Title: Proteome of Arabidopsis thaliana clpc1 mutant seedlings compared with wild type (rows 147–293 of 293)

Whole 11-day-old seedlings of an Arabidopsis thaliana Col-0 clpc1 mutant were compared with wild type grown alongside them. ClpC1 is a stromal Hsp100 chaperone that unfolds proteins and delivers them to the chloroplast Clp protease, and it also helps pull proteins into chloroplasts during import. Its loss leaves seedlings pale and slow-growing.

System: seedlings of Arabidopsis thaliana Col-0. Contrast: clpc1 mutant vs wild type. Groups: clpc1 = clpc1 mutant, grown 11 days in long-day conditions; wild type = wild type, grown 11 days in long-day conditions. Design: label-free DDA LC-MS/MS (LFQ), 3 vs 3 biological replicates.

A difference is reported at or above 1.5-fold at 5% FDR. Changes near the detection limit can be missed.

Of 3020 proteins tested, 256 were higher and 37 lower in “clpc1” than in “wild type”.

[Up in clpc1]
AT3G04260.1 (plastid transcriptionally active 3): 2x, q=0.005; FAB2 (Stearoyl-[acyl-carrier-protein] 9-desaturase 7, chloroplastic) [O22832]: 2x, q=0.0009; PSRP2 (Small ribosomal subunit protein cS22) [Q8VYM4]: 2x, q=0.0007; CPEFG (Elongation factor G, chloroplastic) [Q9SI75]: 2x, q=0.0002; CITRX (Thioredoxin-like protein CITRX, chloroplastic) [Q9M7X9]: 2x, q=0.001; SPP (Stromal processing peptidase, chloroplastic) [Q9FIH8]: 1.9x, q=0.0009; OVA5 (Lysine--tRNA ligase, chloroplastic/mitochondrial) [Q9LJE2]: 1.9x, q=0.002; At3g07670 (Rubisco methyltransferase family protein) [AT3G07670]: 1.9x, q=0.03; EMB2761 (Threonine--tRNA ligase, chloroplastic/mitochondrial 2) [F4IFC5]: 1.9x, q=0.01; RP1 (Pyruvate, phosphate dikinase regulatory protein 1, chloroplastic) [O49562]: 1.9x, q=0.006; RPL15 (Large ribosomal subunit protein uL15c) [P25873]: 1.9x, q=0.0004; AT2G32650 (RmlC-like cupins superfamily protein): 1.9x, q=0.05.
RPL1 (Large ribosomal subunit protein uL1c) [Q9LY66]: 1.9x, q=0.0004; SKL2 (Probable inactive shikimate kinase like 2, chloroplastic) [O82290]: 1.9x, q=0.01; RPL4 (Large ribosomal subunit protein uL4c) [O50061]: 1.9x, q=0.0004; MCCA (Methylcrotonoyl-CoA carboxylase subunit alpha, mitochondrial) [Q42523]: 1.9x, q=0.01; HSP90-5 (Heat shock protein 90-5, chloroplastic) [Q9SIF2]: 1.9x, q=0.0003; AK1 (Aspartokinase 1, chloroplastic) [Q9LYU8]: 1.9x, q=0.02; WHY3 (Single-stranded DNA-binding protein WHY3, chloroplastic) [Q66GR6]: 1.9x, q=0.005; FTSZ2-1 (Cell division protein FtsZ homolog 2-1, chloroplastic) [O82533]: 1.9x, q=0.003; rps18 (Small ribosomal subunit protein bS18c) [P56807]: 1.9x, q=0.006; rps4 (Small ribosomal subunit protein uS4c) [P56799]: 1.9x, q=0.001; PRIN2 (Protein PLASTID REDOX INSENSITIVE 2, chloroplastic) [Q9XIK0]: 1.9x, q=0.02; SS4 (Probable starch synthase 4, chloroplastic/amyloplastic) [Q0WVX5]: 1.9x, q=0.005.
GBSS1 (Granule-bound starch synthase 1, chloroplastic/amyloplastic) [Q9MAQ0]: 1.8x, q=0.004; RPL28 (Large ribosomal subunit protein bL28c) [O22795]: 1.8x, q=0.001; rps15 (Small ribosomal subunit protein uS15c) [P56805]: 1.8x, q=0.002; RPS10 (Small ribosomal subunit protein uS10c) [Q9LK61]: 1.8x, q=0.004; TIG (Trigger factor-like protein TIG, Chloroplastic) [Q8S9L5]: 1.8x, q=0.002; HCF101 (Fe-S cluster assembly factor HCF101, chloroplastic) [Q6STH5]: 1.8x, q=0.002; WHY1 (Single-stranded DNA-binding protein WHY1, chloroplastic) [Q9M9S3]: 1.8x, q=0.005; ISPH (4-hydroxy-3-methylbut-2-enyl diphosphate reductase, chloroplastic) [Q94B35]: 1.8x, q=0.0007; SKL1 (Probable inactive shikimate kinase like 1, chloroplastic) [Q9LW20]: 1.8x, q=0.007; MRL1 (Pentatricopeptide repeat-containing protein MRL1, chloroplastic) [Q0WLC6]: 1.8x, q=0.01; FTSHI5 (Probable inactive ATP-dependent zinc metalloprotease FTSHI 5, chloroplastic) [F4J3N2]: 1.8x, q=0.03; RPL6 (Large ribosomal subunit protein uL6c) [O23049]: 1.8x, q=0.0006.
RPS20 (Small ribosomal subunit protein bS20c) [Q9ASV6]: 1.8x, q=0.002; RPL5 (Large ribosomal subunit protein uL5c) [O04603]: 1.8x, q=0.0008; RIBA1 (Bifunctional riboflavin biosynthesis protein RIBA 1, chloroplastic) [P47924]: 1.8x, q=0.02; HCF173 (Protein HIGH CHLOROPHYLL FLUORESCENCE PHENOTYPE 173, chloroplastic) [Q8W4D6]: 1.8x, q=0.001; rpl23-A (Large ribosomal subunit protein uL23cz/uL23cy) [P61845]: 1.8x, q=0.004; RPS6 (Small ribosomal subunit protein bS6c) [Q8VY91]: 1.8x, q=0.002; rps11 (Small ribosomal subunit protein uS11c) [P56802]: 1.8x, q=0.0009; KEA3 (K(+) efflux antiporter 3, chloroplastic) [Q9M0Z3]: 1.8x, q=0.03; rps5 (Small ribosomal subunit protein uS5c) [P93014]: 1.8x, q=0.0006; PAT1 (Anthranilate phosphoribosyltransferase, chloroplastic) [Q02166]: 1.8x, q=0.02; RPS9 (Small ribosomal subunit protein uS9c) [Q9XJ27]: 1.8x, q=0.005; rps3 (Small ribosomal subunit protein uS3c) [P56798]: 1.8x, q=0.001.
RPL3A (Large ribosomal subunit protein uL3c) [Q9SKX4]: 1.8x, q=0.002; RPS1 (Small ribosomal subunit protein bS1c) [Q93VC7]: 1.8x, q=0.0006; PAO (Pheophorbide a oxygenase, chloroplastic) [Q9FYC2]: 1.8x, q=0.04; At4g17560 (Large ribosomal subunit protein bL19cz) [Q8W463]: 1.8x, q=0.004; ycf4 (Photosystem I assembly protein Ycf4) [P56788]: 1.8x, q=0.001; NIR1 (Ferredoxin--nitrite reductase, chloroplastic) [Q39161]: 1.8x, q=0.0009; RPS17 (Small ribosomal subunit protein uS17c) [P16180]: 1.8x, q=0.001; AT4G09040 (RNA-binding (RRM/RBD/RNP motifs) family protein): 1.8x, q=0.002; RPS13 (Small ribosomal subunit protein uS13c) [P42732]: 1.7x, q=0.001; rpoA (DNA-directed RNA polymerase subunit alpha) [P56762]: 1.7x, q=0.002; RPL29 (Large ribosomal subunit protein uL29c) [Q9FJP3]: 1.7x, q=0.02; At4g11175 (Translation initiation factor IF-1, chloroplastic) [O82499]: 1.7x, q=0.01.
PKP1 (Plastidial pyruvate kinase 1, chloroplastic) [Q9LIK0]: 1.7x, q=0.0006; SQD1 (UDP-sulfoquinovose synthase, chloroplastic) [O48917]: 1.7x, q=0.01; CHLH (Magnesium-chelatase subunit ChlH, chloroplastic) [Q9FNB0]: 1.7x, q=0.01; AT5G22340.1 (unknown protein): 1.7x, q=0.05; RNJ (Ribonuclease J) [Q84W56]: 1.7x, q=0.002; DHQS (3-dehydroquinate synthase, chloroplastic) [Q8VYV7]: 1.7x, q=0.001; SSU3 (3-isopropylmalate dehydratase small subunit 3) [Q9LYT7]: 1.7x, q=0.008; RPL24 (Large ribosomal subunit protein uL24c) [P92959]: 1.7x, q=0.001; PTAC10 (Protein PLASTID TRANSCRIPTIONALLY ACTIVE 10) [F4JF21]: 1.7x, q=0.01; CPN60A1 (Chaperonin 60 subunit alpha 1, chloroplastic) [P21238]: 1.7x, q=0.0006; PES1 (Phytyl ester synthase 1, chloroplastic) [Q9ZVN2]: 1.7x, q=0.03; ABCI6 (ABC transporter I family member 6, chloroplastic) [Q9CAF5]: 1.7x, q=0.003.
ycf3 (Photosystem I assembly protein Ycf3) [P61843]: 1.7x, q=0.01; CPN20 (20 kDa chaperonin, chloroplastic) [O65282]: 1.7x, q=0.0009; CRK10 (Cysteine-rich receptor-like protein kinase 10) [Q8GYA4]: 1.7x, q=0.03; PDF1B (Peptide deformylase 1B, chloroplastic/mitochondrial) [Q9FUZ2]: 1.7x, q=0.005; FLN1 (Fructokinase-like 1, chloroplastic) [Q9M394]: 1.7x, q=0.03; FLAP1 (FLUCTUATING-LIGHT-ACCLIMATION protein 1, chloroplastic) [Q8RWI0]: 1.7x, q=0.02; CGS1 (Cystathionine gamma-synthase 1, chloroplastic) [P55217]: 1.7x, q=0.003; At5g05200 (Uncharacterized aarF domain-containing protein kinase At5g05200, chloroplastic) [Q9ASX5]: 1.7x, q=0.01; AKHSDH2 (Bifunctional aspartokinase/homoserine dehydrogenase 2, chloroplastic) [O81852]: 1.7x, q=0.004; PRFB1 (Peptide chain release factor PrfB1, chloroplastic) [Q9LVY0]: 1.7x, q=0.04; CPN60B1 (Chaperonin 60 subunit beta 1, chloroplastic) [P21240]: 1.7x, q=0.001; PREP1 (Presequence protease 1, chloroplastic/mitochondrial) [Q9LJL3]: 1.7x, q=0.004.
PSRP6 (Large ribosomal subunit protein cL38) [Q9FKP0]: 1.7x, q=0.003; RPL11 (Large ribosomal subunit protein uL11c) [Q9MAP3]: 1.7x, q=0.002; SSU1 (3-isopropylmalate dehydratase small subunit 1) [Q9ZW85]: 1.7x, q=0.004; rpl14 (Large ribosomal subunit protein uL14c) [P56792]: 1.7x, q=0.0008; ABCI8 (Iron-sulfur cluster assembly SufBD family protein ABCI8, chloroplastic) [Q9ZS97]: 1.7x, q=0.02; FSD2 (Superoxide dismutase [Fe] 2, chloroplastic) [Q9LU64]: 1.7x, q=0.009; AMY3 (Alpha-amylase 3, chloroplastic) [Q94A41]: 1.7x, q=0.003; ZEP (Zeaxanthin epoxidase, chloroplastic) [Q9FGC7]: 1.6x, q=0.002; At1g29700 (Metallo-hydrolase/oxidoreductase superfamily protein) [AT1G29700]: 1.6x, q=0.04; rps2 (Small ribosomal subunit protein uS2c) [P56797]: 1.6x, q=0.001; rps7-A (Small ribosomal subunit protein uS7cz/uS7cy) [P61841]: 1.6x, q=0.001; MSR4 (Peptide methionine sulfoxide reductase A4, chloroplastic) [P54150]: 1.6x, q=0.002.
rps8 (Small ribosomal subunit protein uS8c) [P56801]: 1.6x, q=0.01; APS1 (ATP sulfurylase 1, chloroplastic) [Q9LIK9]: 1.6x, q=0.003; IGPS (Indole-3-glycerol phosphate synthase, chloroplastic) [P49572]: 1.6x, q=0.05; RPL17 (Large ribosomal subunit protein bL17c) [Q9M385]: 1.6x, q=0.003; CAC3 (Acetyl-coenzyme A carboxylase carboxyl transferase subunit alpha, chloroplastic) [Q9LD43]: 1.6x, q=0.001; CHLD (Magnesium-chelatase subunit ChlD, chloroplastic) [Q9SJE1]: 1.6x, q=0.001; At1g21065 (unknown protein) [AT1G21065]: 1.6x, q=0.04; rps12-A (Small ribosomal subunit protein uS12cz/uS12cy) [P62126]: 1.6x, q=0.01; rpl2-A (Large ribosomal subunit protein uL2cz/uL2cy) [P56791]: 1.6x, q=0.002; RPL12C/RPL12A (Large ribosomal subunit protein bL12cx) [P36212]: 1.6x, q=0.002; HEMB1 (Delta-aminolevulinic acid dehydratase 1, chloroplastic) [Q9SFH9]: 1.6x, q=0.001; PAP2 (Probable plastid-lipid-associated protein 2, chloroplastic) [O49629]: 1.6x, q=0.001.
IIL1 (3-isopropylmalate dehydratase large subunit, chloroplastic) [Q94AR8]: 1.6x, q=0.005; CDSP32 (Thioredoxin-like protein CDSP32, chloroplastic) [Q9SGS4]: 1.6x, q=0.002; CLPR2 (ATP-dependent Clp protease proteolytic subunit-related protein 2, chloroplastic) [Q9XJ36]: 1.6x, q=0.007; At1g68590 (Small ribosomal subunit protein cS23z) [Q9SX22]: 1.6x, q=0.01; SECA1 (Protein translocase subunit SECA1, chloroplastic) [Q9SYI0]: 1.6x, q=0.001; PPOX1 (Protoporphyrinogen oxidase 1, chloroplastic) [P55826]: 1.6x, q=0.001; CP29B (RNA-binding protein CP29B, chloroplastic) [Q9ZUU4]: 1.6x, q=0.02; AT3G29185 (Domain of unknown function (DUF3598)): 1.6x, q=0.04; rps19 (Small ribosomal subunit protein uS19c) [P56808]: 1.6x, q=0.005; At2g45180 (Bifunctional inhibitor/lipid-transfer protein/seed storage 2S albumin superfamily protein) [AT2G45180]: 1.6x, q=0.02; RPS31 (Small ribosomal subunit protein bTHXc) [O80439]: 1.6x, q=0.02; RPL31 (Large ribosomal subunit protein bL31c) [Q9FWS4]: 1.6x, q=0.001.
At3g58610 (Ketol-acid reductoisomerase, chloroplastic) [Q05758]: 1.6x, q=0.002; PAP1 (Probable plastid-lipid-associated protein 1, chloroplastic) [O81439]: 1.6x, q=0.002; PORC (Protochlorophyllide reductase C, chloroplastic) [O48741]: 1.6x, q=0.002; PNP1 (Polyribonucleotide nucleotidyltransferase 1, chloroplastic) [Q8GZQ3]: 1.6x, q=0.003; RPL9 (Large ribosomal subunit protein bL9c) [P25864]: 1.6x, q=0.002; MRS2-11 (Magnesium transporter MRS2-11, chloroplastic) [Q058N4]: 1.6x, q=0.03; ZDS1 (Zeta-carotene desaturase, chloroplastic/chromoplastic) [Q38893]: 1.6x, q=0.006; RPL10 (Large ribosomal subunit protein uL10c) [Q9FY50]: 1.6x, q=0.003; CLPR4 (ATP-dependent Clp protease proteolytic subunit-related protein 4, chloroplastic) [Q8LB10]: 1.6x, q=0.009; SIR (Assimilatory sulfite reductase (ferredoxin), chloroplastic) [Q9LZ66]: 1.6x, q=0.01; At5g35970 (P-loop containing nucleoside triphosphate hydrolases superfamily protein) [AT5G35970]: 1.5x, q=0.03; AKHSDH1 (Bifunctional aspartokinase/homoserine dehydrogenase 1, chloroplastic) [Q9SA18]: 1.5x, q=0.05.
PAP8 (Probable plastid-lipid-associated protein 8, chloroplastic) [Q941D3]: 1.5x, q=0.004; ALDH6B2 (Methylmalonate-semialdehyde dehydrogenase [acylating], mitochondrial) [Q0WM29]: 1.5x, q=0.05; OVA6 (Proline--tRNA ligase, chloroplastic/mitochondrial) [Q9FYR6]: 1.5x, q=0.005; RPL13 (Large ribosomal subunit protein uL13c) [Q9SYL9]: 1.5x, q=0.008; At1g80480 (plastid transcriptionally active 17) [AT1G80480]: 1.5x, q=0.02; EMB86 (Alanine--tRNA ligase, chloroplastic/mitochondrial) [Q9FFC7]: 1.5x, q=0.005; AT3G27160.1 (Ribosomal protein S21 family protein): 1.5x, q=0.01; At3g53560 (Tetratricopeptide repeat (TPR)-like superfamily protein) [AT3G53560]: 1.5x, q=0.03; EDD1 (Glycine--tRNA ligase, chloroplastic/mitochondrial 2) [Q8L785]: 1.5x, q=0.04; ABC1K3 (Protein ACTIVITY OF BC1 COMPLEX KINASE 3, chloroplastic) [Q9MA15]: 1.5x, q=0.01; PSRP5 (Large ribosomal subunit protein cL37) [Q9LER7]: 1.5x, q=0.02; rps14 (Small ribosomal subunit protein uS14c) [P56804]: 1.5x, q=0.03.
At3g08740 (elongation factor P (EF-P) family protein) [AT3G08740]: 1.5x, q=0.005; CLPP4 (ATP-dependent Clp protease proteolytic subunit 4, chloroplastic) [Q94B60]: 1.5x, q=0.01; GRXS16 (Bifunctional monothiol glutaredoxin-S16, chloroplastic) [Q8H7F6]: 1.5x, q=0.02.